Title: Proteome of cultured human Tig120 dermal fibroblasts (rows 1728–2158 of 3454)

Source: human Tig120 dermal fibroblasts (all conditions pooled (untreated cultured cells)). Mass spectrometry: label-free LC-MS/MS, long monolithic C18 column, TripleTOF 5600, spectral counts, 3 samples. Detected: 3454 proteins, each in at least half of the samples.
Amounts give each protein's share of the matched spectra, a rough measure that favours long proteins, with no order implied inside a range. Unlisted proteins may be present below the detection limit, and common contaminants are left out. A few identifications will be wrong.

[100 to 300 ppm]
- ACOT2 – Acyl-coenzyme A thioesterase 2, mitochondrial [P49753]
- ACP1 – Low molecular weight phosphotyrosine protein phosphatase [P24666]
- ADA – Adenosine deaminase [P00813]
- ADRM1 – Proteasomal ubiquitin receptor ADRM1 [Q16186]
- AFG3L2 – Mitochondrial inner membrane m-AAA protease component AFG3L2 [Q9Y4W6]
- AIP – AH receptor-interacting protein [O00170]
- ARF5 – ADP-ribosylation factor 5 [P84085]
- ARMCX3 – Armadillo repeat-containing X-linked protein 3 [Q9UH62]
- ATP2C1 – Calcium-transporting ATPase type 2C member 1 [P98194]
- BCL2L13 – Bcl-2-like protein 13 [Q9BXK5]
- BCLAF1 – Bcl-2-associated transcription factor 1 [Q9NYF8]
- BTF3L4 – Transcription factor BTF3 homolog 4 [Q96K17]
- CAP2 – Adenylyl cyclase-associated protein 2 [P40123]
- CAPN5 – Calpain-5 [O15484]
- CD36 – Platelet glycoprotein 4 [P16671]
- CD99 – CD99 antigen [P14209]
- CHMP5 – Charged multivesicular body protein 5 [Q9NZZ3]
- COL18A1 – Collagen alpha-1(XVIII) chain [P39060]
- COMMD4 – COMM domain-containing protein 4 [Q9H0A8]
- CRAT – Carnitine O-acetyltransferase [P43155]
- CRELD1 – Protein disulfide isomerase CRELD1 [Q96HD1]
- CRIP2 – Cysteine-rich protein 2 [P52943]
- CSK – Tyrosine-protein kinase CSK [P41240]
- CYBRD1 – Plasma membrane ascorbate-dependent reductase CYBRD1 [Q53TN4]
- DAZAP1 – DAZ-associated protein 1 [Q96EP5]
- DDX21 – Nucleolar RNA helicase 2 [Q9NR30]
- DNPEP – Aspartyl aminopeptidase [Q9ULA0]
- DUSP3 – Dual specificity protein phosphatase 3 [P51452]
- DYNLT3 – Dynein light chain Tctex-type 3 [P51808]
- EFL1 – Elongation factor-like GTPase 1 [Q7Z2Z2]
- EHD4 – EH domain-containing protein 4 [Q9H223]
- EIF2B5 – Translation initiation factor eIF2B subunit epsilon [Q13144]
- ETFDH – Electron transfer flavoprotein-ubiquinone oxidoreductase, mitochondrial [Q16134]
- FTO – Alpha-ketoglutarate-dependent dioxygenase FTO [Q9C0B1]
- GABARAPL2 – Gamma-aminobutyric acid receptor-associated protein-like 2 [P60520]
- GOLGA2 – Golgin subfamily A member 2 [Q08379]
- GOLT1B – Vesicle transport protein GOT1B [Q9Y3E0]
- HDGFL2 – Hepatoma-derived growth factor-related protein 2 [Q7Z4V5]
- HMOX2 – Heme oxygenase 2 [P30519]
- HOOK3 – Protein Hook homolog 3 [Q86VS8]
- LANCL1 – Glutathione S-transferase LANCL1 [O43813]
- LIPA – Lysosomal acid lipase/cholesteryl ester hydrolase [P38571]
- LYPLA1 – Acyl-protein thioesterase 1 [O75608]
- MYG1 – MYG1 exonuclease [Q9HB07]
- NDUFA8 – NADH dehydrogenase [ubiquinone] 1 alpha subcomplex subunit 8 [P51970]
- NIPSNAP1 – Protein NipSnap homolog 1 [Q9BPW8]
- NR3C1 – Glucocorticoid receptor [P04150]
- NUP62 – Nuclear pore glycoprotein p62 [P37198]
- NUTF2 – Nuclear transport factor 2 [P61970]
- PABPN1 – Polyadenylate-binding protein 2 [Q86U42]
- PDCD5 – Programmed cell death protein 5 [O14737]
- PELP1 – Proline-, glutamic acid- and leucine-rich protein 1 [Q8IZL8]
- PIP4K2A – Phosphatidylinositol 5-phosphate 4-kinase type-2 alpha [P48426]
- PNPO – Pyridoxine-5'-phosphate oxidase [Q9NVS9]
- POFUT1 – GDP-fucose protein O-fucosyltransferase 1 [Q9H488]
- PON2 – Serum paraoxonase/arylesterase 2 [Q15165]
- PPP1R9B – Neurabin-2 [Q96SB3]
- PRKG1 – cGMP-dependent protein kinase 1 [Q13976]
- PRKRA – Interferon-inducible double-stranded RNA-dependent protein kinase activator A [O75569]
- PSMD14 – 26S proteasome non-ATPase regulatory subunit 14 [O00487]
- RAB1B – Ras-related protein Rab-1B [Q9H0U4]
- RAB5B – Ras-related protein Rab-5B [P61020]
- RANBP2 – E3 SUMO-protein ligase RanBP2 [P49792]
- RPA1 – Replication protein A 70 kDa DNA-binding subunit [P27694]
- SEC11A – Signal peptidase complex catalytic subunit SEC11A [P67812]
- SEC62 – Translocation protein SEC62 [Q99442]
- SGTA – Small glutamine-rich tetratricopeptide repeat-containing protein alpha [O43765]
- SH3PXD2B – SH3 and PX domain-containing protein 2B [A1X283]
- SIL1 – Nucleotide exchange factor SIL1 [Q9H173]
- SNX12 – Sorting nexin-12 [Q9UMY4]
- STX8 – Syntaxin-8 [Q9UNK0]
- TGFB1I1 – Transforming growth factor beta-1-induced transcript 1 protein [O43294]
- TOLLIP – Toll-interacting protein [Q9H0E2]
- TST – Thiosulfate sulfurtransferase [Q16762]
- TTYH3 – Protein tweety homolog 3 [Q9C0H2]
- U2AF1 – Splicing factor U2AF 35 kDa subunit [Q01081]
- UBXN4 – UBX domain-containing protein 4 [Q92575]
- UFD1 – Ubiquitin recognition factor in ER-associated degradation protein 1 [Q92890]
- USP39 – Ubiquitin carboxyl-terminal hydrolase 39 [Q53GS9]
- VBP1 – Prefoldin subunit 3 [P61758]
- VPS16 – Vacuolar protein sorting-associated protein 16 homolog [Q9H269]
- VPS4B – Vacuolar protein sorting-associated protein 4B [O75351]
- VTA1 – Vacuolar protein sorting-associated protein VTA1 homolog [Q9NP79]

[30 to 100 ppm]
- AARS2 – Alanine--tRNA ligase, mitochondrial [Q5JTZ9]
- ABCC1 – Multidrug resistance-associated protein 1 [P33527]
- ABCF2 – ATP-binding cassette sub-family F member 2 [Q9UG63]
- ABHD10 – Palmitoyl-protein thioesterase ABHD10, mitochondrial [Q9NUJ1]
- ABHD12 – Lysophosphatidylserine lipase ABHD12 [Q8N2K0]
- ABI1 – Abl interactor 1 [Q8IZP0]
- ABRACL – Costars family protein ABRACL [Q9P1F3]
- ACAP2 – Arf-GAP with coiled-coil, ANK repeat and PH domain-containing protein 2 [Q15057]
- ACIN1 – Apoptotic chromatin condensation inducer in the nucleus [Q9UKV3]
- ACOT13 – Acyl-coenzyme A thioesterase 13 [Q9NPJ3]
- ACOX3 – Peroxisomal acyl-coenzyme A oxidase 3 [O15254]
- ACSL1 – Long-chain-fatty-acid--CoA ligase 1 [P33121]
- ADGRE5 – Adhesion G protein-coupled receptor E5 [P48960]
- AGFG1 – Arf-GAP domain and FG repeat-containing protein 1 [P52594]
- AIDA – Axin interactor, dorsalization-associated protein [Q96BJ3]
- AK5 – Adenylate kinase isoenzyme 5 [Q9Y6K8]
- ALAD – Delta-aminolevulinic acid dehydratase [P13716]
- ALG1 – Chitobiosyldiphosphodolichol beta-mannosyltransferase [Q9BT22]
- ALG2 – Alpha-1,3/1,6-mannosyltransferase ALG2 [Q9H553]
- AMPD2 – AMP deaminase 2 [Q01433]
- ANP32E – Acidic leucine-rich nuclear phosphoprotein 32 family member E [Q9BTT0]
- ARAP1 – Arf-GAP with Rho-GAP domain, ANK repeat and PH domain-containing protein 1 [Q96P48]
- ARFGAP3 – ADP-ribosylation factor GTPase-activating protein 3 [Q9NP61]
- ARHGAP17 – Rho GTPase-activating protein 17 [Q68EM7]
- ARHGAP29 – Rho GTPase-activating protein 29 [Q52LW3]
- ARHGAP35 – Rho GTPase-activating protein 35 [Q9NRY4]
- ARHGEF7 – Rho guanine nucleotide exchange factor 7 [Q14155]
- ASCC2 – Activating signal cointegrator 1 complex subunit 2 [Q9H1I8]
- ASNS – Asparagine synthetase [glutamine-hydrolyzing] [P08243]
- ATG7 – Ubiquitin-like modifier-activating enzyme ATG7 [O95352]
- ATL1 – Atlastin-1 [Q8WXF7]
- ATOX1 – Copper transport protein ATOX1 [O00244]
- ATP5MF – ATP synthase F(0) complex subunit f, mitochondrial [P56134]
- ATP5MK – ATP synthase F(0) complex subunit k, mitochondrial [Q96IX5]
- ATP5PF – ATP synthase peripheral stalk subunit F6, mitochondrial [P18859]
- ATXN2 – Ataxin-2 [Q99700]
- ATXN2L – Ataxin-2-like protein [Q8WWM7]
- BANF1 – Barrier-to-autointegration factor [O75531]
- BID – BH3-interacting domain death agonist [P55957]
- BLOC1S6 – Biogenesis of lysosome-related organelles complex 1 subunit 6 [Q9UL45]
- BOP1 – Ribosome biogenesis protein BOP1 [Q14137]
- BRIX1 – Ribosome biogenesis protein BRX1 homolog [Q8TDN6]
- BUD31 – Protein BUD31 homolog [P41223]
- CAMK2G – Calcium/calmodulin-dependent protein kinase type II subunit gamma [Q13555]
- CBR3 – Carbonyl reductase [NADPH] 3 [O75828]
- CCDC6 – Coiled-coil domain-containing protein 6 [Q16204]
- CD151 – CD151 antigen [P48509]
- CD47 – Leukocyte surface antigen CD47 [Q08722]
- CDC5L – Cell division cycle 5-like protein [Q99459]
- CDH11 – Cadherin-11 [P55287]
- CEP170 – Centrosomal protein of 170 kDa [Q5SW79]
- CHP1 – Calcineurin B homologous protein 1 [Q99653]
- CIAO1 – Probable cytosolic iron-sulfur protein assembly protein CIAO1 [O76071]
- CLMP – CXADR-like membrane protein [Q9H6B4]
- CLPTM1 – Putative lipid scramblase CLPTM1 [O96005]
- CLPTM1L – Lipid scramblase CLPTM1L [Q96KA5]
- COG3 – Conserved oligomeric Golgi complex subunit 3 [Q96JB2]
- COL15A1 – Collagen alpha-1(XV) chain [P39059]
- COMMD1 – COMM domain-containing protein 1 [Q8N668]
- COMMD9 – COMM domain-containing protein 9 [Q9P000]
- COPS7A – COP9 signalosome complex subunit 7a [Q9UBW8]
- COX7A2 – Cytochrome c oxidase subunit 7A2, mitochondrial [P14406]
- CPD – Carboxypeptidase D [O75976]
- CPSF6 – Cleavage and polyadenylation specificity factor subunit 6 [Q16630]
- CRELD2 – Protein disulfide isomerase CRELD2 [Q6UXH1]
- CRKL – Crk-like protein [P46109]
- CTBP2 – C-terminal-binding protein 2 [P56545]
- CUL7 – Cullin-7 [Q14999]
- CYC1 – Cytochrome c1, heme protein, mitochondrial [P08574]
- CZIB – CXXC motif containing zinc binding protein [Q9NWV4]
- DCTD – Deoxycytidylate deaminase [P32321]
- DDX18 – ATP-dependent RNA helicase DDX18 [Q9NVP1]
- DEK – Protein DEK [P35659]
- DENR – Density-regulated protein [O43583]
- DERA – Deoxyribose-phosphate aldolase [Q9Y315]
- DHRS4 – Dehydrogenase/reductase SDR family member 4 [Q9BTZ2]
- DHX29 – ATP-dependent RNA helicase DHX29 [Q7Z478]
- DIABLO – Diablo IAP-binding mitochondrial protein [Q9NR28]
- DKC1 – H/ACA ribonucleoprotein complex subunit DKC1 [O60832]
- DNAJA3 – DnaJ homolog subfamily A member 3, mitochondrial [Q96EY1]
- DNAJB1 – DnaJ homolog subfamily B member 1 [P25685]
- DNAJB2 – DnaJ homolog subfamily B member 2 [P25686]
- DNAJC11 – DnaJ homolog subfamily C member 11 [Q9NVH1]
- DNAJC5 – DnaJ homolog subfamily C member 5 [Q9H3Z4]
- DNAJC7 – DnaJ homolog subfamily C member 7 [Q99615]
- DNASE2 – Deoxyribonuclease-2-alpha [O00115]
- DNM1 – Dynamin-1 [Q05193]
- DOCK1 – Dedicator of cytokinesis protein 1 [Q14185]
- DPP7 – Dipeptidyl peptidase 2 [Q9UHL4]
- DPY30 – Protein dpy-30 homolog [Q9C005]
- EBP – 3-beta-hydroxysteroid-Delta(8),Delta(7)-isomerase [Q15125]
- ECH1 – Delta(3,5)-Delta(2,4)-dienoyl-CoA isomerase, mitochondrial [Q13011]
- EDF1 – Endothelial differentiation-related factor 1 [O60869]
- EFHD2 – EF-hand domain-containing protein D2 [Q96C19]
- EHBP1 – EH domain-binding protein 1 [Q8NDI1]
- EIF1 – Eukaryotic translation initiation factor 1 [P41567]
- ELMO2 – Engulfment and cell motility protein 2 [Q96JJ3]
- ENDOD1 – Endonuclease domain-containing 1 protein [O94919]
- EPN1 – Epsin-1 [Q9Y6I3]
- EPS15 – Epidermal growth factor receptor substrate 15 [P42566]
- ERAP1 – Endoplasmic reticulum aminopeptidase 1 [Q9NZ08]
- EVA1B – Protein eva-1 homolog B [Q9NVM1]
- EXOC3 – Exocyst complex component 3 [O60645]
- FAS – Tumor necrosis factor receptor superfamily member 6 [P25445]
- FAT1 – Protocadherin Fat 1 [Q14517]
- FHL3 – Four and a half LIM domains protein 3 [Q13643]
- FKBP15 – FK506-binding protein 15 [Q5T1M5]
- FMN2 – Formin-2 [Q9NZ56]
- FSTL1 – Follistatin-related protein 1 [Q12841]
- GAK – Cyclin-G-associated kinase [O14976]
- GAR1 – H/ACA ribonucleoprotein complex subunit 1 [Q9NY12]
- GATD3 – Glutamine amidotransferase-like class 1 domain-containing protein 3, mitochondrial [P0DPI2]
- GCLM – Glutamate--cysteine ligase regulatory subunit [P48507]
- GFUS – GDP-L-fucose synthase [Q13630]
- GGH – Gamma-glutamyl hydrolase [Q92820]
- GIPC1 – PDZ domain-containing protein GIPC1 [O14908]
- GLTP – Glycolipid transfer protein [Q9NZD2]
- GMPPB – Mannose-1-phosphate guanylyltransferase catalytic subunit beta [Q9Y5P6]
- GNL1 – Guanine nucleotide-binding protein-like 1 [P36915]
- GNL3 – Guanine nucleotide-binding protein-like 3 [Q9BVP2]
- GNPNAT1 – Glucosamine 6-phosphate N-acetyltransferase [Q96EK6]
- GOSR2 – Golgi SNAP receptor complex member 2 [O14653]
- GRWD1 – Glutamate-rich WD repeat-containing protein 1 [Q9BQ67]
- GSDME – Gasdermin-E [O60443]
- GSK3B – Glycogen synthase kinase-3 beta [P49841]
- GUK1 – Guanylate kinase [Q16774]
- GYG1 – Glycogenin-1 [P46976]
- H2AZ1 – Histone H2A.Z [P0C0S5]
- HAGH – Hydroxyacylglutathione hydrolase, mitochondrial [Q16775]
- HEBP2 – Heme-binding protein 2 [Q9Y5Z4]
- HECTD1 – E3 ubiquitin-protein ligase HECTD1 [Q9ULT8]
- HIBCH – 3-hydroxyisobutyryl-CoA hydrolase, mitochondrial [Q6NVY1]
- HMGB2 – High mobility group protein B2 [P26583]
- HNRNPH2 – Heterogeneous nuclear ribonucleoprotein H2 [P55795]
- HPCAL1 – Hippocalcin-like protein 1 [P37235]
- HSBP1 – Heat shock factor-binding protein 1 [O75506]
- HSD17B11 – Estradiol 17-beta-dehydrogenase 11 [Q8NBQ5]
- HSPBP1 – Hsp70-binding protein 1 [Q9NZL4]
- IDH3G – Isocitrate dehydrogenase [NAD] subunit gamma, mitochondrial [P51553]
- IGFBP4 – Insulin-like growth factor-binding protein 4 [P22692]
- IL6ST – Interleukin-6 receptor subunit beta [P40189]
- IPO8 – Importin-8 [O15397]
- ISG15 – Ubiquitin-like protein ISG15 [P05161]
- IST1 – IST1 homolog [P53990]
- JAK1 – Tyrosine-protein kinase JAK1 [P23458]
- JAM3 – Junctional adhesion molecule C [Q9BX67]
- JCAD – Junctional cadherin 5-associated protein [Q9P266]
- KDELR2 – ER lumen protein-retaining receptor 2 [P33947]
- KIFBP – KIF-binding protein [Q96EK5]
- KYAT3 – Kynurenine--oxoglutarate transaminase 3 [Q6YP21]
- LACTB2 – Endoribonuclease LACTB2 [Q53H82]
- LAMTOR3 – Ragulator complex protein LAMTOR3 [Q9UHA4]
- LAMTOR5 – Ragulator complex protein LAMTOR5 [O43504]
- LEMD2 – LEM domain-containing protein 2 [Q8NC56]
- LGMN – Legumain [Q99538]
- LOXL2 – Lysyl oxidase homolog 2 [Q9Y4K0]
- LRSAM1 – E3 ubiquitin-protein ligase LRSAM1 [Q6UWE0]
- LSM3 – U6 snRNA-associated Sm-like protein LSm3 [P62310]
- LSM8 – U6 snRNA-associated Sm-like protein LSm8 [O95777]
- LUC7L2 – Putative RNA-binding protein Luc7-like 2 [Q9Y383]
- LUC7L3 – Luc7-like protein 3 [O95232]
- MAGOHB – Protein mago nashi homolog 2 [Q96A72]
- MAGT1 – Dolichyl-diphosphooligosaccharide--protein glycosyltransferase subunit MAGT1 [Q9H0U3]
- MAN1B1 – Endoplasmic reticulum mannosyl-oligosaccharide 1,2-alpha-mannosidase [Q9UKM7]
- MAP2K3 – Dual specificity mitogen-activated protein kinase kinase 3 [P46734]
- MAP3K20 – Mitogen-activated protein kinase kinase kinase 20 [Q9NYL2]
- MAPK3 – Mitogen-activated protein kinase 3 [P27361]
- MCM4 – DNA replication licensing factor MCM4 [P33991]
- MCU – Calcium uniporter protein, mitochondrial [Q8NE86]
- MEAK7 – MTOR-associated protein MEAK7 [Q6P9B6]
- MFSD10 – Major facilitator superfamily domain-containing protein 10 [Q14728]
- MGLL – Monoglyceride lipase [Q99685]
- MIEN1 – Migration and invasion enhancer 1 [Q9BRT3]
- MMAB – Corrinoid adenosyltransferase MMAB [Q96EY8]
- MMUT – Methylmalonyl-CoA mutase, mitochondrial [P22033]
- MOSPD2 – Motile sperm domain-containing protein 2 [Q8NHP6]
- MPZL1 – Myelin protein zero-like protein 1 [O95297]
- MRE11 – Double-strand break repair protein MRE11 [P49959]
- MRPL10 – Large ribosomal subunit protein uL10m [Q7Z7H8]
- MRPL44 – Large ribosomal subunit protein mL44 [Q9H9J2]
- MRPS30 – Large ribosomal subunit protein mL65 [Q9NP92]
- MRPS31 – Small ribosomal subunit protein mS31 [Q92665]
- MTOR – Serine/threonine-protein kinase mTOR [P42345]
- MVD – Diphosphomevalonate decarboxylase [P53602]
- MYADM – Myeloid-associated differentiation marker [Q96S97]
- NCOA4 – Nuclear receptor coactivator 4 [Q13772]
- NDFIP1 – NEDD4 family-interacting protein 1 [Q9BT67]
- NDRG1 – Protein NDRG1 [Q92597]
- NDUFA13 – NADH dehydrogenase [ubiquinone] 1 alpha subcomplex subunit 13 [Q9P0J0]
- NDUFA7 – NADH dehydrogenase [ubiquinone] 1 alpha subcomplex subunit 7 [O95182]
- NDUFAF2 – NADH dehydrogenase [ubiquinone] 1 alpha subcomplex assembly factor 2 [Q8N183]
- NDUFB4 – NADH dehydrogenase [ubiquinone] 1 beta subcomplex subunit 4 [O95168]
- NDUFV2 – NADH dehydrogenase [ubiquinone] flavoprotein 2, mitochondrial [P19404]
- NECAP2 – Adaptin ear-binding coat-associated protein 2 [Q9NVZ3]
- NFKB1 – Nuclear factor NF-kappa-B p105 subunit [P19838]
- NIPSNAP2 – Protein NipSnap homolog 2 [O75323]
- NIT1 – Deaminated glutathione amidase [Q86X76]
- NRBP1 – Nuclear receptor-binding protein [Q9UHY1]
- NUDT2 – Bis(5'-nucleosyl)-tetraphosphatase [asymmetrical] [P50583]
- NUP133 – Nuclear pore complex protein Nup133 [Q8WUM0]
- OSTF1 – Osteoclast-stimulating factor 1 [Q92882]
- PAFAH1B3 – Platelet-activating factor acetylhydrolase IB subunit alpha1 [Q15102]
- PBDC1 – Protein PBDC1 [Q9BVG4]
- PCID2 – PCI domain-containing protein 2 [Q5JVF3]
- PCNP – PEST proteolytic signal-containing nuclear protein [Q8WW12]
- PDLIM2 – PDZ and LIM domain protein 2 [Q96JY6]
- PEF1 – Peflin [Q9UBV8]
- PEX11B – Peroxisomal membrane protein 11B [O96011]
- PFAS – Phosphoribosylformylglycinamidine synthase [O15067]
- PFDN2 – Prefoldin subunit 2 [Q9UHV9]
- PFKM – ATP-dependent 6-phosphofructokinase, muscle type [P08237]
- PHLDB1 – Pleckstrin homology-like domain family B member 1 [Q86UU1]
- PIEZO1 – Piezo-type mechanosensitive ion channel component 1 [Q92508]
- PIGU – GPI-anchor transamidase component PIGU [Q9H490]
- PLP2 – Proteolipid protein 2 [Q04941]
- PLPP3 – Phospholipid phosphatase 3 [O14495]
- POGLUT1 – Protein O-glucosyltransferase 1 [Q8NBL1]
- POLDIP2 – Polymerase delta-interacting protein 2 [Q9Y2S7]
- POTEF – POTE ankyrin domain family member F [A5A3E0]
- PPM1G – Protein phosphatase 1G [O15355]
- PPME1 – Protein phosphatase methylesterase 1 [Q9Y570]
- PPP1R14B – Protein phosphatase 1 regulatory subunit 14B [Q96C90]
- PPP3R1 – Calcineurin subunit B type 1 [P63098]
- PPP4R1 – Serine/threonine-protein phosphatase 4 regulatory subunit 1 [Q8TF05]
- PPP6C – Serine/threonine-protein phosphatase 6 catalytic subunit [O00743]
- PRPF4 – U4/U6 small nuclear ribonucleoprotein Prp4 [O43172]
- PRPF6 – Pre-mRNA-processing factor 6 [O94906]
- PSMD9 – 26S proteasome non-ATPase regulatory subunit 9 [O00233]
- PSMG1 – Proteasome assembly chaperone 1 [O95456]
- PTCD3 – Small ribosomal subunit protein mS39 [Q96EY7]
- PTGFRN – Prostaglandin F2 receptor negative regulator [Q9P2B2]
- PTPN12 – Tyrosine-protein phosphatase non-receptor type 12 [Q05209]
- PUM3 – Pumilio homolog 3 [Q15397]
- PYCR2 – Pyrroline-5-carboxylate reductase 2 [Q96C36]
- QDPR – Dihydropteridine reductase [P09417]
- RAB22A – Ras-related protein Rab-22A [Q9UL26]
- RAB5A – Ras-related protein Rab-5A [P20339]
- RAB8A – Ras-related protein Rab-8A [P61006]
- RABGGTA – Geranylgeranyl transferase type-2 subunit alpha [Q92696]
- RAP2B – Ras-related protein Rap-2b [P61225]
- RASA1 – Ras GTPase-activating protein 1 [P20936]
- RBM25 – RNA-binding protein 25 [P49756]
- REEP5 – Receptor expression-enhancing protein 5 [Q00765]
- RELA – Transcription factor p65 [Q04206]
- RHEB – GTP-binding protein Rheb [Q15382]
- RILPL1 – RILP-like protein 1 [Q5EBL4]
- RIPK1 – Receptor-interacting serine/threonine-protein kinase 1 [Q13546]
- RND3 – Rho-related GTP-binding protein RhoE [P61587]
- RP2 – Protein XRP2 [O75695]
- RPA3 – Replication protein A 14 kDa subunit [P35244]
- RPL36 – Large ribosomal subunit protein eL36 [Q9Y3U8]
- RPL36AL – Ribosomal protein eL42-like [Q969Q0]
- RPS27 – Small ribosomal subunit protein eS27 [P42677]
- RPS6KA3 – Ribosomal protein S6 kinase alpha-3 [P51812]
- RRAS2 – Ras-related protein R-Ras2 [P62070]
- RRM1 – Ribonucleoside-diphosphate reductase large subunit [P23921]
- RTCA – RNA 3'-terminal phosphate cyclase [O00442]
- SAMD4B – Protein Smaug homolog 2 [Q5PRF9]
- SARNP – SAP domain-containing ribonucleoprotein [P82979]
- SART1 – U4/U6.U5 tri-snRNP-associated protein 1 [O43290]
- SART3 – Spliceosome associated factor 3, U4/U6 recycling protein [Q15020]
- SCAMP2 – Secretory carrier-associated membrane protein 2 [O15127]
- SCFD2 – Sec1 family domain-containing protein 2 [Q8WU76]
- SCPEP1 – Retinoid-inducible serine carboxypeptidase [Q9HB40]
- SDR39U1 – Epimerase family protein SDR39U1 [Q9NRG7]
- SEC61B – Protein transport protein Sec61 subunit beta [P60468]
- SEPTIN8 – Septin-8 [Q92599]
- SERPINB8 – Serpin B8 [P50452]
- SF1 – Splicing factor 1 [Q15637]
- SF3B4 – Splicing factor 3B subunit 4 [Q15427]
- SIGMAR1 – Sigma non-opioid intracellular receptor 1 [Q99720]
- SLC16A3 – Monocarboxylate transporter 4 [O15427]
- SLC17A5 – Sialin [Q9NRA2]
- SLC25A20 – Mitochondrial carnitine/acylcarnitine carrier protein [O43772]
- SLC44A2 – Choline transporter-like protein 2 [Q8IWA5]
- SLFN5 – Schlafen family member 5 [Q08AF3]
- SMARCA5 – SWI/SNF-related matrix-associated actin-dependent regulator of chromatin subfamily A member 5 [O60264]
- SMC3 – Structural maintenance of chromosomes protein 3 [Q9UQE7]
- SNAP23 – Synaptosomal-associated protein 23 [O00161]
- SNAPIN – SNARE-associated protein Snapin [O95295]
- SNRPA – U1 small nuclear ribonucleoprotein A [P09012]
- SNRPB – Small nuclear ribonucleoprotein-associated proteins B and B' [P14678]
- SNRPE – Small nuclear ribonucleoprotein E [P62304]
- SNX5 – Sorting nexin-5 [Q9Y5X3]
- SOAT1 – Sterol O-acyltransferase 1 [P35610]
- SPATS2L – SPATS2-like protein [Q9NUQ6]
- SPG21 – Maspardin [Q9NZD8]
- SPPL2A – Signal peptide peptidase-like 2A [Q8TCT8]
- SPTLC2 – Serine palmitoyltransferase 2 [O15270]
- SRR – Serine racemase [Q9GZT4]
- SRRM2 – Serine/arginine repetitive matrix protein 2 [Q9UQ35]
- SRSF10 – Serine/arginine-rich splicing factor 10 [O75494]
- SRSF11 – Serine/arginine-rich splicing factor 11 [Q05519]
- STAM – Signal transducing adapter molecule 1 [Q92783]
- STIM1 – Stromal interaction molecule 1 [Q13586]
- STXBP3 – Syntaxin-binding protein 3 [O00186]
- STXBP5 – Syntaxin-binding protein 5 [Q5T5C0]
- SUN1 – SUN domain-containing protein 1 [O94901]
- SVIL – Supervillin [O95425]
- SYNC – Syncoilin [Q9H7C4]
- SYPL1 – Synaptophysin-like protein 1 [Q16563]
- TAF15 – TATA-binding protein-associated factor 2N [Q92804]
- TAPBP – Tapasin [O15533]
- TAX1BP1 – Tax1-binding protein 1 [Q86VP1]
- TBC1D15 – TBC1 domain family member 15 [Q8TC07]
- TBC1D23 – TBC1 domain family member 23 [Q9NUY8]
- TBCA – Tubulin-specific chaperone A [O75347]
- TBK1 – Serine/threonine-protein kinase TBK1 [Q9UHD2]
- TEX10 – Testis-expressed protein 10 [Q9NXF1]
- TFG – Protein TFG [Q92734]
- THOP1 – Thimet oligopeptidase [P52888]
- TIAL1 – Nucleolysin TIAR [Q01085]
- TIMM50 – Mitochondrial import inner membrane translocase subunit TIM50 [Q3ZCQ8]
- TIMP2 – Metalloproteinase inhibitor 2 [P16035]
- TMED1 – Transmembrane emp24 domain-containing protein 1 [Q13445]
- TMED3 – Transmembrane emp24 domain-containing protein 3 [Q9Y3Q3]
- TMEM126A – Transmembrane protein 126A [Q9H061]
- TMEM263 – Transmembrane protein 263 [Q8WUH6]
- TMX4 – Thioredoxin-related transmembrane protein 4 [Q9H1E5]
- TNFRSF11B – Tumor necrosis factor receptor superfamily member 11B [O00300]
- TNPO2 – Transportin-2 [O14787]
- TOMM40 – Mitochondrial import receptor subunit TOM40 homolog [O96008]
- TOR1A – Torsin-1A [O14656]
- TP53I3 – Quinone oxidoreductase PIG3 [Q53FA7]
- TRA2A – Transformer-2 protein homolog alpha [Q13595]
- TRAPPC5 – Trafficking protein particle complex subunit 5 [Q8IUR0]
- TRIP11 – Thyroid receptor-interacting protein 11 [Q15643]
- TRNT1 – CCA tRNA nucleotidyltransferase 1, mitochondrial [Q96Q11]
- TRPM4 – Transient receptor potential cation channel subfamily M member 4 [Q8TD43]
- TSFM – Elongation factor Ts, mitochondrial [P43897]
- TSG101 – Tumor susceptibility gene 101 protein [Q99816]
- TSPAN4 – Tetraspanin-4 [O14817]
- TUBA1C – Tubulin alpha-1C chain [Q9BQE3]
- TXN2 – Thioredoxin, mitochondrial [Q99757]
- TXNDC12 – Thioredoxin domain-containing protein 12 [O95881]
- UBE3C – Ubiquitin-protein ligase E3C [Q15386]
- UCHL3 – Ubiquitin carboxyl-terminal hydrolase isozyme L3 [P15374]
- UQCRH – Cytochrome b-c1 complex subunit 6, mitochondrial [P07919]
- USP10 – Ubiquitin carboxyl-terminal hydrolase 10 [Q14694]
- VKORC1L1 – Vitamin K epoxide reductase complex subunit 1-like protein 1 [Q8N0U8]
- VPS26B – Vacuolar protein sorting-associated protein 26B [Q4G0F5]
- VPS37A – Vacuolar protein sorting-associated protein 37A [Q8NEZ2]
- VPS53 – Vacuolar protein sorting-associated protein 53 homolog [Q5VIR6]
- WDR12 – Ribosome biogenesis protein WDR12 [Q9GZL7]
- WDR44 – WD repeat-containing protein 44 [Q5JSH3]
- WNK1 – Serine/threonine-protein kinase WNK1 [Q9H4A3]
- YTHDF3 – YTH domain-containing family protein 3 [Q7Z739]
- ZC3H15 – Zinc finger CCCH domain-containing protein 15 [Q8WU90]